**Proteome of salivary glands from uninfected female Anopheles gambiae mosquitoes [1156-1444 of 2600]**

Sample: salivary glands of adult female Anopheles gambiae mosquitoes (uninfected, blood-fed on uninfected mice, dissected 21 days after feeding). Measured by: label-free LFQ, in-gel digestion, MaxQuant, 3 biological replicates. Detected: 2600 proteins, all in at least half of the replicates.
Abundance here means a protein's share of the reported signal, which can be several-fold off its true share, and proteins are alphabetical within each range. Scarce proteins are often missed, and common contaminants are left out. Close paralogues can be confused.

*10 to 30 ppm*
AGAP000017 (unspecified product) [AGAP000017-PC]; AGAP000035 (unspecified product) [AGAP000035-PA]; AGAP000064 (plexin A) [AGAP000064-PA]; AGAP000082 (translation initiation factor eIF-2B subunit epsilon) [AGAP000082-PA]; AGAP000127 (zinc finger protein-like 1 homolog) [AGAP000127-PA]; AGAP000147 (PDZ-binding kinase) [AGAP000147-PA]; AGAP000178 (splicing factor 3B subunit 1) [AGAP000178-PA]; AGAP000188 (Uridine phosphorylase) [AGAP000188-PB]; AGAP000195 (cytoplasmic FMR1 interacting protein) [AGAP000195-PA]; AGAP000273 (unspecified product) [AGAP000273-PA]; AGAP000291 (Translocase of inner mitochondrial membrane 44 homolog (yeast)) [AGAP000291-PA]; AGAP000434 (dolichyl-diphosphooligosaccharide--protein glycosyltransferase) [AGAP000434-PA]; AGAP000467 (lysophospholipid hydrolase) [AGAP000467-PA]; AGAP000500 (NADPH cytochrome P450 reductase) [AGAP000500-PC]; AGAP000656 (Polypeptide N-acetylgalactosaminyltransferase) [AGAP000656-PA]; AGAP000666 (ubiquitin carboxyl-terminal hydrolase 16/45) [AGAP000666-PA]; AGAP000699 (unspecified product) [AGAP000699-PB]; AGAP000705 (protein DJ-1) [AGAP000705-PA]; AGAP000723 (cytoplasmic dynein 1 light intermediate chain 2) [AGAP000723-PA]; AGAP000761 (glutathione S-transferase theta class 1) [AGAP000761-PA]; AGAP000857 (39S ribosomal protein L3, mitochondrial) [AGAP000857-PA]; AGAP000861 (unspecified product) [AGAP000861-PA]; AGAP000930 (unspecified product) [AGAP000930-PB]; AGAP000969 (tropomodulin) [AGAP000969-PE]; AGAP001032 (Interferon-related developmental regulator 1) [AGAP001032-PB]; AGAP001140 (unspecified product) [AGAP001140-PA]; AGAP001157 (unspecified product) [AGAP001157-PA]; AGAP001285 (vacuolar protein sorting 4) [AGAP001285-PA]; AGAP001287 (unspecified product) [AGAP001287-PA]; AGAP001440 (26S proteasome 26S non-ATPase subunit N6) [AGAP001440-PB].
AGAP001442 (Brain protein 16) [AGAP001442-PA]; AGAP001460 (unspecified product) [AGAP001460-PA]; AGAP001469 (Protein tyrosine phosphatase, receptor type, f polypeptide (PTPRF) interacting protein (liprin)) [AGAP001469-PA]; AGAP001512 (glutamate--cysteine ligase catalytic subunit) [AGAP001512-PA]; AGAP001527 (golgi-specific brefeldin a-resistance factor) [AGAP001527-PA]; AGAP001683 (calcium/calmodulin-dependent serine protein kinase) [AGAP001683-PA]; AGAP001794 (unspecified product) [AGAP001794-PA]; AGAP001826 (lipophorin) [AGAP001826-PA]; AGAP001923 (solute carrier family 38 (sodium-coupled neutral amino acid transporter)) [AGAP001923-PA]; AGAP002020 (NADH dehydrogenase (ubiquinone) 1 beta subcomplex 8) [AGAP002020-PA]; AGAP002056 (beta-galactosidase) [AGAP002056-PA]; AGAP002137 (unspecified product) [AGAP002137-PA]; AGAP002186 (very low-density lipoprotein receptor) [AGAP002186-PA]; AGAP002227 (pyridoxamine 5-phosphate oxidase) [AGAP002227-PA]; AGAP002243 (ankyrin repeat and FYVE domain-containing protein 1) [AGAP002243-PA]; AGAP002336 (unspecified product) [AGAP002336-PA]; AGAP002348 (exosome complex component RRP45) [AGAP002348-PA]; AGAP002370 (choline O-acetyltransferase) [AGAP002370-PA]; AGAP002389 (ubiquitin-like 4A) [AGAP002389-PA]; AGAP002408 (unspecified product) [AGAP002408-PA]; AGAP002534 (dihydropteridine reductase) [AGAP002534-PA]; AGAP002535 (serine/threonine-protein phosphatase PGAM5) [AGAP002535-PA]; AGAP002606 (26S proteasome 26S non-ATPase subunit N12) [AGAP002606-PA]; AGAP002607 (unspecified product) [AGAP002607-PA]; AGAP002764 (unspecified product) [AGAP002764-PA]; AGAP002892 (heterogeneous nuclear ribonucleoprotein F/H) [AGAP002892-PA]; AGAP002896 (RNA-binding protein Nova) [AGAP002896-PA]; AGAP002906 (Uncharacterized aarF domain-containing protein kinase 4) [AGAP002906-PA]; AGAP002914 (galactokinase) [AGAP002914-PC]; AGAP002922 (secretory carrier-associated membrane protein) [AGAP002922-PA].
AGAP003003 (tyrosyl-tRNA synthetase) [AGAP003003-PA]; AGAP003036 (histone deacetylase complex subunit SAP18) [AGAP003036-PA]; AGAP003039 (organic cation transporter) [AGAP003039-PA]; AGAP003089 (ATP-dependent RNA helicase) [AGAP003089-PA]; AGAP003114 (protein phosphatase 1, catalytic subunit) [AGAP003114-PB]; AGAP003118 (SWI/SNF related, matrix associated, actin dependent regulator of chromatin) [AGAP003118-PA]; AGAP003124 (dihydropyrimidinase) [AGAP003124-PA]; AGAP003185 (unspecified product) [AGAP003185-PA]; AGAP003192 (alpha-soluble NSF attachment protein) [AGAP003192-PA]; AGAP003218 (unspecified product) [AGAP003218-PA]; AGAP003317 (unspecified product) [AGAP003317-PA]; AGAP003397 (Similar to ATP-dependent RNA helicase dbp5) [AGAP003397-PA]; AGAP003414 (3-hydroxyacyl-CoA dehydrogenase / 3-hydroxy-2-methylbutyryl-CoA dehydrogenase) [AGAP003414-PB]; AGAP003459 (nuclear pore complex protein Nup93) [AGAP003459-PA]; AGAP003507 (vacuolar protein sorting 24) [AGAP003507-PA]; AGAP003548 (DNA repair/transcription protein MET18/MMS19) [AGAP003548-PA]; AGAP003551 (beta-1,4-mannosyltransferase) [AGAP003551-PA]; AGAP003580 (unspecified product) [AGAP003580-PA]; AGAP003644 (28S ribosomal protein S11, mitochondrial) [AGAP003644-PA]; AGAP003687 (glycerol-3-phosphate O-acyltransferase 1/2) [AGAP003687-PA]; AGAP003700 (methionyl aminopeptidase) [AGAP003700-PA]; AGAP003701 (zinc finger protein 593 homolog) [AGAP003701-PA]; AGAP003767 (unspecified product) [AGAP003767-PA]; AGAP003770 (39S ribosomal protein L51, mitochondrial) [AGAP003770-PA]; AGAP003843 (cytochrome c heme-lyase) [AGAP003843-PA]; AGAP003883 (peptidyl-tRNA hydrolase, PTH2 family) [AGAP003883-PA]; AGAP003886 (E3 ubiquitin protein ligase) [AGAP003886-PA]; AGAP003892 (solute carrier family 29 (equilibrative nucleoside transporter), member 1/2/3) [AGAP003892-PA]; AGAP003893 (C-terminal-binding protein) [AGAP003893-PE]; AGAP003995 (unspecified product) [AGAP003995-PA].
AGAP004028 (intron-binding protein aquarius) [AGAP004028-PB]; AGAP004119 (cGMP-specific 3, 5-cyclic phosphodiesterase) [AGAP004119-PA]; AGAP004136 (FERM domain-containing protein) [AGAP004136-PA]; AGAP004151 (protein phosphatase 5) [AGAP004151-PA]; AGAP004194 (dynactin 1) [AGAP004194-PA]; AGAP004195 (D-2-hydroxyglutarate dehydrogenase, mitochondrial) [AGAP004195-PA]; AGAP004204 (Ras-related protein Rab-4B) [AGAP004204-PA]; AGAP004247 (glutathione peroxidase 1) [AGAP004247-PA]; AGAP004271 (phospholipase/carboxylesterase) [AGAP004271-PA]; AGAP004294 (ubiquilin) [AGAP004294-PA]; AGAP004322 (pumilio homology domain family member 6) [AGAP004322-PA]; AGAP004407 (lectin, mannose-binding 2) [AGAP004407-PA]; AGAP004435 (unspecified product) [AGAP004435-PA]; AGAP004470 (STE24 endopeptidase) [AGAP004470-PA]; AGAP004502 (Serine/threonine-protein phosphatase 2A 55 kDa regulatory subunit B alpha isoform) [AGAP004502-PB]; AGAP004632 (INVERT_DEFENSINS domain-containing protein) [AGAP004632-PA]; AGAP004723 (chromobox protein homolog 1) [AGAP004723-PA]; AGAP004774 (host cell factor) [AGAP004774-PA]; AGAP004830 (unspecified product) [AGAP004830-PA]; AGAP004842 (ubiquinone biosynthesis protein COQ9, mitochondrial) [AGAP004842-PA]; AGAP004882 (transmembrane 9 superfamily member 3) [AGAP004882-PA]; AGAP004892 (unspecified product) [AGAP004892-PB]; AGAP004912 (ATP-dependent RNA helicase DDX5/DBP2) [AGAP004912-PB]; AGAP004992 (microsomal prostaglandin-E synthase 2) [AGAP004992-PA]; AGAP005005 (unspecified product) [AGAP005005-PA]; AGAP005020 (unspecified product) [AGAP005020-PA]; AGAP005021 (Transcription elongation factor SPT5) [AGAP005021-PA]; AGAP005039 (unspecified product) [AGAP005039-PA]; AGAP005118 (28S ribosomal protein S17, mitochondrial) [AGAP005118-PA]; AGAP005129 (S-methyl-5'-thioadenosine phosphorylase) [Q7Q9N9].
AGAP005148 (unspecified product) [AGAP005148-PB]; AGAP005162 (unspecified product) [AGAP005162-PA]; AGAP005235 (unspecified product) [AGAP005235-PA]; AGAP005263 (protein transport protein SEC24) [AGAP005263-PA]; AGAP005350 (unspecified product) [AGAP005350-PA]; AGAP005372 (carboxylesterase beta esterase) [AGAP005372-PA]; AGAP005401 (karyopherin (Importin) alpha 6) [AGAP005401-PA]; AGAP005523 (small nuclear ribonucleoprotein B and B) [AGAP005523-PA]; AGAP005536 (Phosphodiesterase) [AGAP005536-PA]; AGAP005540 (Ubiquitin carboxyl-terminal hydrolase) [AGAP005540-PA]; AGAP005685 (unspecified product) [AGAP005685-PA]; AGAP005710 (prominin-like protein) [AGAP005710-PA]; AGAP005782 (ATPase ASNA1 homolog) [Q5TRE7]; AGAP005815 (unspecified product) [AGAP005815-PA]; AGAP005864 (unspecified product) [AGAP005864-PA]; AGAP005865 (fumarylacetoacetase) [AGAP005865-PA]; AGAP005891 (coronin homolog) [AGAP005891-PB]; AGAP005901 (Sterile alpha and TIR motif-containing protein 1) [AGAP005901-PA]; AGAP005916 (ubiquitin-conjugating enzyme E2 M) [AGAP005916-PA]; AGAP006017 (serine/threonine-protein phosphatase 6 regulatory subunit 3) [AGAP006017-PA]; AGAP006103 (unspecified product) [AGAP006103-PA]; AGAP006116 (TBC1 domain family, member 8B (with GRAM domain)) [AGAP006116-PA]; AGAP006139 (vacuolar protein sorting 26) [AGAP006139-PB]; AGAP006161 (suppressor of G2 allele of SKP1) [AGAP006161-PA]; AGAP006205 (ribosome biogenesis ATPase) [AGAP006205-PA]; AGAP006225 (aldehyde oxidase) [AGAP006225-PA]; AGAP006258 (prophenoloxidase 2) [AGAP006258-PA]; AGAP006347 (potassium voltage-gated channel KQT-like subfamily, invertebrate) [AGAP006347-PC]; AGAP006353 (Histidine triad nucleotide binding protein 1) [AGAP006353-PA]; AGAP006534 (unspecified product) [AGAP006534-PA].
AGAP006613 (Eukaryotic translation initiation factor 3 subunit J) [Q7Q566]; AGAP006615 (FK506-binding protein 8) [AGAP006615-PA]; AGAP006652 (ubiquitin carboxyl-terminal hydrolase 10) [AGAP006652-PA]; AGAP006783 (GDPmannose 4,6-dehydratase) [AGAP006783-PA]; AGAP006885 (pre-mRNA-processing factor 8) [AGAP006885-PA]; AGAP006921 (PID domain-containing protein) [AGAP006921-PA]; AGAP006953 (28S ribosomal protein S34, mitochondrial) [AGAP006953-PA]; AGAP007022 (unspecified product) [AGAP007022-PA]; AGAP007050 (Nucleolar GTP-binding protein 1) [AGAP007050-PA]; AGAP007128 (Ribosome biogenesis protein BOP1 homolog) [Q7PTC5]; AGAP007206 (unspecified product) [AGAP007206-PA]; AGAP007374 (glucuronosyltransferase) [AGAP007374-PA]; AGAP007396 (epsin) [AGAP007396-PD]; AGAP007422 (LEM domain-containing protein) [AGAP007422-PA]; AGAP007475 (dehydrogenase/reductase SDR family member 4) [AGAP007475-PA]; AGAP007476 (TP53 regulating kinase) [AGAP007476-PA]; AGAP007507 (39S ribosomal protein L48, mitochondrial) [AGAP007507-PA]; AGAP007525 (coronin homolog) [AGAP007525-PA]; AGAP007550 (carbonic anhydrase) [AGAP007550-PB]; AGAP007587 (unspecified product) [AGAP007587-PB]; AGAP007592 (kinesin family member) [AGAP007592-PA]; AGAP007606 (unspecified product) [AGAP007606-PA]; AGAP007623 (CLIP-associating protein 1/2) [AGAP007623-PA]; AGAP007647 (unspecified product) [AGAP007647-PA]; AGAP007732 (solute carrier family 17, member 5) [AGAP007732-PB]; AGAP007868 (2-hydroxyglutarate dehydrogenase) [AGAP007868-PA]; AGAP007921 (sterol carrier protein 2) [AGAP007921-PA]; AGAP007926 (unspecified product) [AGAP007926-PA]; AGAP008016 (acyl-CoA oxidase) [AGAP008016-PA]; AGAP008061 (imaginal disc growth factor 4) [AGAP008061-PA].
AGAP008086 (mitochondrial processing peptidase) [AGAP008086-PA]; AGAP008090 (nuclear pore complex protein Nup205) [AGAP008090-PA]; AGAP008149 (Protein phosphatase 1B (formerly 2C)) [AGAP008149-PA]; AGAP008225 (trehalose 6-phosphate phosphatase) [AGAP008225-PA]; AGAP008306 (unspecified product) [AGAP008306-PB]; AGAP008327 (DnaJ homolog subfamily B member 11) [AGAP008327-PA]; AGAP008348 (unspecified product) [AGAP008348-PA]; AGAP008364 (thioester-containing protein 15) [AGAP008364-PA]; AGAP008425 (peptidyl-tRNA hydrolase ICT1) [AGAP008425-PA]; AGAP008516 (nicotinate phosphoribosyltransferase) [AGAP008516-PB]; AGAP008532 (paxillin) [AGAP008532-PA]; AGAP008601 (ATP-dependent RNA helicase DDX18/HAS1) [AGAP008601-PA]; AGAP008602 (butyryl-CoA dehydrogenase) [AGAP008602-PA]; AGAP008667 (Hydroxysteroid (17-beta) dehydrogenase 4) [AGAP008667-PA]; AGAP008687 (actin-like protein 6B) [AGAP008687-PA]; AGAP008813 (FMS-like tyrosine kinase 1) [AGAP008813-PA]; AGAP008821 (N-myc downstream regulated) [AGAP008821-PB]; AGAP008897 (unspecified product) [AGAP008897-PA]; AGAP008917 (DNA topoisomerase II) [AGAP008917-PA]; AGAP008970 (Nuclear pore complex protein Nup214) [AGAP008970-PA]; AGAP009094 (cysteine desulfurase) [AGAP009094-PA]; AGAP009119 (suppressor of tumorigenicity protein 13) [AGAP009119-PA]; AGAP009187 (Indanol dehydrogenase) [AGAP009187-PA]; AGAP009265 (Ectonucleoside triphosphate diphosphohydrolase 5/6) [AGAP009265-PA]; AGAP009289 (abhydrolase domain-containing protein 11) [AGAP009289-PA]; AGAP009347 (FK506-binding protein 4/5) [AGAP009347-PA]; AGAP009348 (unspecified product) [AGAP009348-PA]; AGAP009433 (arylformamidase) [AGAP009433-PA]; AGAP009546 (endoplasmic reticulum lectin 1) [AGAP009546-PA]; AGAP009569 (syntenin-1 isoform 1) [AGAP009569-PA].
AGAP009591 (formyltetrahydrofolate dehydrogenase) [AGAP009591-PA]; AGAP009601 (RNA-binding protein 26) [AGAP009601-PA]; AGAP009610 (glyoxylate/hydroxypyruvate reductase) [AGAP009610-PA]; AGAP009659 (unspecified product) [AGAP009659-PA]; AGAP009738 (glutaredoxin) [AGAP009738-PA]; AGAP009746 (RuvB-like protein 2) [AGAP009746-PA]; AGAP009765 (dymeclin) [AGAP009765-PA]; AGAP009791 (neprilysin, neutral endopeptidase 1) [AGAP009791-PA]; AGAP009841 (unspecified product) [AGAP009841-PA]; AGAP009897 (proton-coupled amino acid transporter) [AGAP009897-PA]; AGAP009907 (leukotriene-A4 hydrolase) [AGAP009907-PA]; AGAP009908 (39S ribosomal protein L13, mitochondrial) [AGAP009908-PA]; AGAP009929 (exportin-1) [AGAP009929-PB]; AGAP010064 (DNA-directed RNA polymerases I, II, and III subunit RPABC1) [AGAP010064-PA]; AGAP010249 (Cation chloride cotransporter) [AGAP010249-PA]; AGAP010258 (kinesin light chain) [AGAP010258-PA]; AGAP010268 (28S ribosomal protein S9, mitochondrial) [AGAP010268-PA]; AGAP010303 (autophagy-related protein 7) [AGAP010303-PA]; AGAP010490 (rabconnectin) [AGAP010490-PA]; AGAP010494 (partitioning defective protein 6) [AGAP010494-PA]; AGAP010496 (splicing factor, arginine/serine-rich 1/9) [AGAP010496-PB]; AGAP010536 (nucleolar complex protein 2) [AGAP010536-PA]; AGAP010551 (Protein kinase domain-containing protein) [AGAP010551-PA]; AGAP010553 (poly(U)-binding-splicing factor PUF60) [AGAP010553-PA]; AGAP010587 (tetratricopeptide repeat protein 7B) [AGAP010587-PA]; AGAP010590 (39S ribosomal protein L30, mitochondrial) [AGAP010590-PA]; AGAP010610 (NHLRC2 protein) [AGAP010610-PA]; AGAP010641 (unspecified product) [AGAP010641-PA]; AGAP010681 (5-nucleotidase) [AGAP010681-PA]; AGAP010714 (very-long-chain enoyl-CoA reductase) [AGAP010714-PA].
AGAP010739 (Glucose-6-phosphate 1-dehydrogenase) [AGAP010739-PA]; AGAP010769 (glucosamine-phosphate N-acetyltransferase) [AGAP010769-PA]; AGAP010842 (methyltransferase C20orf7 homolog, mitochondrial) [AGAP010842-PA]; AGAP010870 (solute carrier family 27 (fatty acid transporter), member 1/4) [AGAP010870-PA]; AGAP010893 (oxysterol-binding protein 1) [AGAP010893-PA]; AGAP011328 (splicing factor 3A subunit 1) [AGAP011328-PA]; AGAP011353 (phosphomannomutase) [AGAP011353-PA]; AGAP011455 (unspecified product) [AGAP011455-PA]; AGAP011478 (unspecified product) [AGAP011478-PA]; AGAP011635 (39S ribosomal protein L35, mitochondrial) [AGAP011635-PA]; AGAP011638 (unspecified product) [AGAP011638-PA]; AGAP011644 (inositol-1,4,5-trisphosphate 5-phosphatase) [AGAP011644-PA]; AGAP011803 (28S ribosomal protein S27, mitochondrial) [AGAP011803-PA]; AGAP011810 (Retinol dehydrogenase 12 (all-trans/9-cis/11-cis)) [AGAP011810-PA]; AGAP011975 (Ufm1-specific protease 2) [AGAP011975-PA]; AGAP012005 (ATP-binding cassette transporter (ABC transporter) family F member 3) [AGAP012005-PA]; AGAP012066 (calpain-3) [AGAP012066-PA]; AGAP012141 (ankyrin repeat-rich membrane spanning protein) [AGAP012141-PA]; AGAP012144 (endoplasmic reticulum-Golgi intermediate compartment protein 3) [AGAP012144-PA]; AGAP012251 (inorganic phosphate cotransporter) [AGAP012251-PA]; AGAP012252 (classical protein kinase C) [AGAP012252-PA]; AGAP012256 (Polypeptide N-acetylgalactosaminyltransferase) [AGAP012256-PA]; AGAP012292 (cytochrome P450) [AGAP012292-PA]; AGAP012418 (unspecified product) [AGAP012418-PA]; AGAP012804 (oligoribonuclease) [AGAP012804-PA]; AGAP013155 (Protease m1 zinc metalloprotease) [AGAP013155-PA]; AGAP013167 (Sorting and assembly machinery component 50 homolog A) [AGAP013167-PA]; AGAP013375 (unspecified product) [AGAP013375-PA]; AGAP013398 (DDRGK domain-containing protein 1) [AGAP013398-PA]; AGAP013419 (unspecified product) [AGAP013419-PA].
AGAP013449 (unspecified product) [AGAP013449-PA]; AGAP013455 (unspecified product) [AGAP013455-PA]; AGAP013519 (U6 snRNA-associated Sm-like protein LSm3) [AGAP013519-PA]; AGAP028011 (unspecified product) [AGAP028011-PA]; AGAP028093 (unspecified product) [AGAP028093-PA]; AGAP029358 (unspecified product) [AGAP029358-PA]; AGAP029372 (unspecified product) [AGAP029372-PA]; AGAP029538 (Protein kinase C) [AGAP029538-PB]; AGAP029565 (unspecified product) [AGAP029565-PA]; AGAP029622 (unspecified product) [AGAP029622-PA]; AGAP029630 (unspecified product) [AGAP029630-PA]; AGAP029760 (Clustered mitochondria protein homolog) [AGAP029760-PA]; AGAP029802 (unspecified product) [AGAP029802-PA]; AGAP029903 (UBX domain-containing protein) [AGAP029903-PA]; Arc-p34 (Probable actin-related protein 2/3 complex subunit 2) [Q7PVX8]; Cbp20 (Nuclear cap-binding protein subunit 2) [Q7QCB6]; Ctl1 (Choline transporter-like 1) [Q7Q5R7]; Gnpda1 (Glucosamine-6-phosphate deaminase) [Q5TNH5]; mt:ND4 (NADH-ubiquinone oxidoreductase chain 4) [P34852].